**COL24A1, Collagen alpha-1(XXIV) chain in Homo sapiens [Q17RW2]**

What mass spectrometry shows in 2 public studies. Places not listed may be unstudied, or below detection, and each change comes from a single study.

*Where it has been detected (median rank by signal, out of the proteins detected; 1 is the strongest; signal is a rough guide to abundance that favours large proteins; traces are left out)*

- MAST109 cells | #3800 of 8700 (1 study)
- Mast97 cells | #4000 of 8700 (1 study)
- KCNR cells | #4500 of 8700 (1 study)

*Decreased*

- human induced pluripotent stem cells 201B7 vs human dermal fibroblasts HDF1388 in culture | iPSC 201B7 vs parental dermal fibroblasts | quantified only in Fibroblasts (n=3)